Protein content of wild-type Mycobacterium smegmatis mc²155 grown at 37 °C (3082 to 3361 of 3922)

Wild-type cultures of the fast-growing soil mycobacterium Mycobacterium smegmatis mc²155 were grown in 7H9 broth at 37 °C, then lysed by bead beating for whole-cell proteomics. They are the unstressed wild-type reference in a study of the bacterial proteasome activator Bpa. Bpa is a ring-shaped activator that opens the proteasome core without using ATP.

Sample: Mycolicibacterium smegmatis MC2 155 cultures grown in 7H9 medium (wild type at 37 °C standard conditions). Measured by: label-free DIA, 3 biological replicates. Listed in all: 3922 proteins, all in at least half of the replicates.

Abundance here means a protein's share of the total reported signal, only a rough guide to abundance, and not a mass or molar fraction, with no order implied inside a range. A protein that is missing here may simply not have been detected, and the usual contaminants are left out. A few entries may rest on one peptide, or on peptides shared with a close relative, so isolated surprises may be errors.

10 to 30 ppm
egtA (Glutamate--cysteine ligase EgtA); ehuC (Ectoine/hydroxyectoine ABC transporter, permease protein EhuC); espE (ESX-1 secretion-associated protein EspE); gpgS (Glucosyl-3-phosphoglycerate synthase); lerI (L-erythrulose-1-phosphate isomerase); ligB (DNA ligase B); mftF (Pre-mycofactocin glycosyltransferase); mimG (Chaperonin-like protein MimG); mmpL11 (Mycolic acid-containing lipids exporter MmpL11); MSMEG_0025 (Low molecular weight protein antigen 6 PH domain-containing protein); MSMEG_0180 (Putative HTH-type transcriptional regulator); MSMEG_0254 (Uncharacterized protein); MSMEG_0280 (Alpha/beta hydrolase fold); MSMEG_0305 (Acyltransferase domain protein); MSMEG_0337 (Exopolyphosphatase).
MSMEG_0426 (Transcriptional regulator, GntR family protein); MSMEG_0469 (Transcriptional regulatory protein PadR); MSMEG_0509 (Transcriptional regulatory protein); MSMEG_0540 (Transcriptional regulator, putative); MSMEG_0597 (DNA ligase D polymerase domain-containing protein); MSMEG_0656 (Transcriptional regulator, TetR family protein); MSMEG_0730 (Oleandomycin glycosyltransferase); MSMEG_0734 (Rieske [2Fe-2S] domain protein); MSMEG_0764 (Na+/H+ antiporter); MSMEG_0788 (Putative conserved membrane protein); MSMEG_0842 (Uncharacterized protein); MSMEG_0884 (Glyoxalase family protein); MSMEG_0886 (Serine/threonine-protein kinase PknD); MSMEG_0966 (Peptidase); MSMEG_1074 (Polysaccharide deacetylase).
MSMEG_1111 (Thioredoxin-like fold domain-containing protein); MSMEG_1143 (Mce related protein); MSMEG_1185 (Transcriptional regulator, AsnC family protein); MSMEG_1189 (DUF7937 domain-containing protein); MSMEG_1194 (Uncharacterized protein); MSMEG_1227 (Transcriptional regulator, GntR family protein); MSMEG_1261 (Uncharacterized protein); MSMEG_1289 (HTH cro/C1-type domain-containing protein); MSMEG_1299 (Oxidoreductase, 2OG-Fe(II) oxygenase family protein); MSMEG_1311 (Oligopeptide transporter, OPT family protein); MSMEG_1318 (Polysaccharide deacetylase family protein); MSMEG_1330 (MarR-family protein transcriptional regulator); MSMEG_1390 (Enoyl-CoA hydratase); MSMEG_1447 (Transcriptional regulator, MerR family protein); MSMEG_1494 (Transcriptional regulatory protein DegU).
MSMEG_1506 (Transcriptional regulator, TetR family protein); MSMEG_1518 (Membrane protein NfeD2 N-terminal transmembrane domain-containing protein); MSMEG_1542 (Transcriptional regulator); MSMEG_1600 (Anti-sigma-D factor RsdA sigma factor binding region domain-containing protein); MSMEG_1708 (Ribose operon repressor, putative); MSMEG_1737 (RNA pseudouridine synthase family protein); MSMEG_1742 (Oxidoreductase); MSMEG_1771 (Methylase, putative); MSMEG_1775 (Cytochrome P450 monooxygenase); MSMEG_1900 (D-alanyl-D-alanine carboxypeptidase family protein); MSMEG_1903 (Caib/baif family protein); MSMEG_1905 (Acyl-CoA dehydrogenase protein); MSMEG_1928 (Regulatory protein); MSMEG_1936 (Peptidase metallopeptidase domain-containing protein); MSMEG_1967 (TetR-family protein transcriptional regulator).
MSMEG_1979 (Antibiotic biosynthesis monooxygenase); MSMEG_1985 (Transcriptional regulator, LysR family protein); MSMEG_2005 (Sugar phosphate isomerase/epimerase); MSMEG_2006 (2,3-dihydroxybiphenyl 1,2-dioxygenase); MSMEG_2036 (Hydrolase, alpha/beta fold family protein); MSMEG_2098 (Fumarylacetoacetate hydrolase family protein); MSMEG_2105 (ATP dependent DNA ligase); MSMEG_2115 (Uncharacterized protein); MSMEG_2132 (Acyl carrier protein Acp); MSMEG_2209 (Transcriptional regulator, GntR family protein); MSMEG_2268 (Rieske domain-containing protein); MSMEG_2343 (Methylesterase); MSMEG_2347 (Phytoene dehydrogenase); MSMEG_2396 (Uncharacterized protein); MSMEG_2429 (Aldo/keto reductase).
MSMEG_2454 (Translation initiation inhibitor); MSMEG_2492 (D-lactate dehydrogenase); MSMEG_2534 (Putative carboxylesterase protein); MSMEG_2544 (Transcriptional regulator, LysR family protein); MSMEG_2596 (Peptidase C26); MSMEG_2619 (Efflux protein); MSMEG_2636 (Regulatory protein, LacI); MSMEG_2655 (LppU protein); MSMEG_2697 (DUF5313 domain-containing protein); MSMEG_2804 (Two-component system sensor kinase); MSMEG_2849 (Transcriptional regulatory protein); MSMEG_2899 (Oxidoreductase, short chain dehydrogenase/reductase family protein); MSMEG_2924 (Permease binding-protein component); MSMEG_3074 (Low molecular weight protein antigen 6 PH domain-containing protein); MSMEG_3098 (ATPase).
MSMEG_3132 (DNA-binding protein); MSMEG_3141 (Conserved domain protein); MSMEG_3156 (DoxX-like family protein); MSMEG_3168 (PhenolpthIocerol synthesis type-i polyketide synthase ppse); MSMEG_3223 (TM2 domain protein); MSMEG_3312 (Hemerythrin HHE cation binding domain subfamily protein, putative); MSMEG_3367 (Short-chain dehydrogenase/reductase SDR); MSMEG_3395 (Short chain dehydrogenase); MSMEG_3415 (MarR-family protein regulatory protein); MSMEG_3437 (Putative esterase family protein); MSMEG_3483 (Mosc domain protein); MSMEG_3517 (HAD-superfamily protein subfamily protein IB hydrolase); MSMEG_3581 (FabG protein); MSMEG_3606 (Transcriptional regulator); MSMEG_3629 (Ferric iron reductase FhuF-like transporter).
MSMEG_3676 (Phenoxybenzoate dioxygenase beta subunit); MSMEG_3710 (Cytochrome b561 family protein); MSMEG_3785 (PfkB-family protein carbohydrate kinase); MSMEG_3809 (Luciferase-like domain-containing protein); MSMEG_3827 (Glutamine synthetase); MSMEG_3904 (LppK protein); MSMEG_3934 (Phosphoenolpyruvate synthase); MSMEG_3991 (Cyclase); MSMEG_3994 (Short chain dehydrogenase); MSMEG_4014 (N-carbamoyl-L-amino acid amidohydrolase); MSMEG_4022 (TetR-family protein transcriptional regulator); MSMEG_4033 (TetR-family protein transcriptional regulator); MSMEG_4082 (Monoxygenase); MSMEG_4087 (Major facilitator superfamily protein); MSMEG_4088 (Transposase).
MSMEG_4124 (MmgE/PrpD N-terminal domain-containing protein); MSMEG_4140 (GntR-family protein transcriptional regulator); MSMEG_4141 (Luciferase-like domain-containing protein); MSMEG_4162 (Dihydrodipicolinate synthase family protein); MSMEG_4207 (Universal stress protein MSMEG_4207); MSMEG_4247 (Polyprenol-phosphate-mannose-dependent alpha-(1-2)-phosphatidylinositol mannoside mannosyltransferase); MSMEG_4264 (Transmembrane protein); MSMEG_4292 (Integral membrane protein); MSMEG_4311 (SURF1-like protein); MSMEG_4338 (Possible transcriptional regulatory protein); MSMEG_4344 (Putative monooxygenase); MSMEG_4354 (Dipeptide-binding protein of ABC transport system); MSMEG_4455 (Beta-lactamase); MSMEG_4510 (Peptide synthetase mbtf); MSMEG_4517 (TetR-type transcriptional regulator of sulfur metabolism).
MSMEG_4539 (Alkanesulfonate monooxygenase); MSMEG_4586 (ABC nitrate/sulfonate/bicarbonate family protein transporter, periplasmic ligand binding protein); MSMEG_4595 (Probable serine/threonine-protein kinase PknH, putative); MSMEG_4622 (Transcriptional regulator, TetR family protein); MSMEG_4697 (Uncharacterized protein); MSMEG_4729 (Fatty acyl-AMP ligase FadD28 and polyketide synthase); MSMEG_4770 (Twin-arginine translocation pathway signal); MSMEG_4922 (ATP/GTP-binding protein); MSMEG_5022 (Flavin-containing monooxygenase FMO); MSMEG_5090 (Uncharacterized protein); MSMEG_5125 (YceI like family protein); MSMEG_5143 (HTH-type transcriptional regulator DegA); MSMEG_5180 (Uncharacterized protein); MSMEG_5205 (O-acyltransferase WSD1 C-terminal domain-containing protein); MSMEG_5280 (Cysteine dioxygenase type I superfamily protein).
MSMEG_5375 (GntR-family protein transcriptional regulator); MSMEG_5400 (Dehydrogenase); MSMEG_5490 (Exopolyphosphatase); MSMEG_5493 (Acetyl-/propionyl-coenzyme A carboxylase alpha chain); MSMEG_5514 (Lipoprotein LpqN); MSMEG_5572 (Sugar ABC transporter permease protein); MSMEG_5584 (Short chain dehydrogenase); MSMEG_5601 (Uncharacterized protein); MSMEG_5632 (Oxidoreductase, short chain dehydrogenase/reductase family protein); MSMEG_5644 (Membrane protein); MSMEG_5645 (ABC transporter domain-containing protein); MSMEG_5708 (DUF2510 domain-containing protein); MSMEG_5738 (UBP-type domain-containing protein); MSMEG_5764 (Putative cyanamide hydratase); MSMEG_5767 (ER-bound oxygenase mpaB/mpaB'/Rubber oxygenase catalytic domain-containing protein).
MSMEG_5775 (LytR/CpsA/Psr family protein); MSMEG_5786 (Thiredoxin); MSMEG_5803 (Uncharacterized protein); MSMEG_5804 (Uncharacterized protein); MSMEG_5819 (Pyridoxamine 5'-phosphate oxidase family protein); MSMEG_5909 (Oxidoreductase); MSMEG_5964 (Glycosyl transferase, group 1, putative); MSMEG_5988 (Uncharacterized protein); MSMEG_6019 (ABC-type sugar transport system ATPase component); MSMEG_6087 (Beta-lactamase); MSMEG_6107 (Limonene 1,2-monooxygenase); MSMEG_6228 (Uncharacterized protein); MSMEG_6266 (Thiocyanate hydrolase beta subunit); MSMEG_6291 (D-amino-acid dehydrogenase); MSMEG_6310 (4-hydroxybutyrate coenzyme A transferase).
MSMEG_6356 (Probable transcriptional regulator, AraC family protein, putative); MSMEG_6371 (GntR-family protein regulator); MSMEG_6380 (WXG100 family type VII secretion target); MSMEG_6381 (DUF1023 domain-containing protein); MSMEG_6430 (Uncharacterized protein); MSMEG_6450 (Uncharacterized protein); MSMEG_6480 (Putative transcriptional regulatory protein); MSMEG_6526 (Pyridoxamine 5'-phosphate oxidase family protein); MSMEG_6594 (Amino acid ABC transporter, permease protein, 3-TM region, His/Glu/Gln/Arg/opine); MSMEG_6622 (Cytochrome P450 monooxygenase); MSMEG_6688 (Regulatory protein); MSMEG_6802 (ABC transporter ATP-binding protein); MSMEG_6859 (Oxidoreductase); MSMEG_6908 (Putative HTH-type transcriptional regulator); MSMEG_6909 (Amino acid ABC transporter, permease protein, 3-TM region, His/Glu/Gln/Arg/opine family protein).
pcaB (3-carboxy-cis,cis-muconate cycloisomerase); phd (Antitoxin Phd); xfp (Probable phosphoketolase).

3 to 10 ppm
lnt (Apolipoprotein N-acyltransferase); mmpL4b (Mmpl4b); MSMEG_0068 (Probable conserved transmembrane protein); MSMEG_0132 (ABC transporter permease); MSMEG_0133 (ABC-transporter integral membrane protein); MSMEG_0137 (Virulence factor mce family protein); MSMEG_0139 (Mce-family protein mce1f); MSMEG_0141 (Probable conserved mce associated transmembrane protein); MSMEG_0257 (Acyl-CoA synthase); MSMEG_0327 (Aldehyde dehydrogenase); MSMEG_0604 (Glyoxylate reductase); MSMEG_0661 (Glutamate-1-semialdehyde 2,1-aminomutase); MSMEG_0738 (Uncharacterized protein); MSMEG_1023 (Integral membrane transporter); MSMEG_1332 (Uncharacterized protein); MSMEG_1369 (LacI-family protein transcriptional regulator); MSMEG_1370 (2-deoxy-scyllo-inosamine dehydrogenase); MSMEG_1379 (FAD dependent oxidoreductase domain-containing protein); MSMEG_1563 (Short-chain dehydrogenase/reductase SDR).
MSMEG_1700 (TetR-family protein transcriptional regulator); MSMEG_1786 (Stas domain, putative); MSMEG_1867 (Transposase); MSMEG_1887 (PASTA domain-containing protein); MSMEG_1939 (6-O-methylguanine DNA methyltransferase, DNA binding domain subfamily protein); MSMEG_2104 (GntR-family protein transcriptional regulator); MSMEG_2176 (Peptidyl-tRNA hydrolase); MSMEG_2481 (DUF3500 domain-containing protein); MSMEG_2790 (Exported alanine and valine rich protein); MSMEG_3039 (Monooxygenase); MSMEG_3108 (ABC transporter, ATPase subunit); MSMEG_3289 (Gp61 protein); MSMEG_3346 (Putative hydroxyacid aldolase); MSMEG_3366 (Isonitrile hydratase, putative); MSMEG_3470 (NAD-dependent epimerase/dehydratase); MSMEG_3481 (O-succinylbenzoate synthase); MSMEG_3520 (TetR-family protein transcriptional regulator); MSMEG_3668 (Acyl-CoA dehydrogenase); MSMEG_3760 (RNA polymerase subunit sigma-70).
MSMEG_3787 (D-aminoacylase); MSMEG_3972 (Transcriptional regulator, LysR family protein); MSMEG_4018 (Nucleotidyltransferase domain protein); MSMEG_4372 (Capreomycidine hydroxylase); MSMEG_4385 (ABC transporter oligopeptide binding protein); MSMEG_4393 (Carboxyvinyl-carboxyphosphonate phosphorylmutase); MSMEG_4599 (Uncharacterized protein); MSMEG_4689 (DUF732 domain-containing protein); MSMEG_4696 (Alpha-amylase family protein); MSMEG_4771 (VirB8 protein); MSMEG_4913 (LpqM protein); MSMEG_4970 (Adhesin domain-containing protein); MSMEG_5034 (Mycothiol-dependent maleylpyruvate isomerase metal-binding domain-containing protein); MSMEG_5142 (Beta-glucosidase); MSMEG_5219 (Riboflavin biosynthesis protein RibD C-domain protein); MSMEG_5260 (Uncharacterized protein); MSMEG_5298 (Uncharacterized protein); MSMEG_5308 (Seven-bladed beta-propeller protein MSMEG_5308); MSMEG_5444 (RNA polymerase sigma-70 factor, TIGR02957 family protein).
MSMEG_5484 (Uncharacterized protein); MSMEG_5491 (Putative acyl-CoA dehydrogenase); MSMEG_5521 (Acetyl-CoA acetyltransferase); MSMEG_5557 (Secreted protein); MSMEG_5575 (Repressor); MSMEG_5816 (DoxX family protein); MSMEG_5857 (Putative oxidoreductase); MSMEG_5875 (Uncharacterized protein); MSMEG_5879 (D-alanyl-D-alanine dipeptidase); MSMEG_5962 (Glycosyl transferase, family protein 2); MSMEG_6062 (Fe uptake system permease); MSMEG_6085 (Hydrolase, alpha/beta hydrolase fold family protein); MSMEG_6188 (Uncharacterized protein); MSMEG_6213 (Manganese containing catalase); MSMEG_6320 (Diol dehydrase gamma subunit); MSMEG_6341 (6-phosphogluconate dehydrogenase, NAD-binding); MSMEG_6620 (Uncharacterized protein); MSMEG_6644 (Malyl-CoA lyase); MSMEG_6689 (CAIB/BAIF family protein).
MSMEG_6695 (Cytochrome P450); MSMEG_6776 (Transcriptional regulator, LysR family protein); MSMEG_6784 (Beta-lactamase); MSMEG_6928 (Secreted protein); rnhB (Ribonuclease HII); sigE (ECF RNA polymerase sigma factor SigE).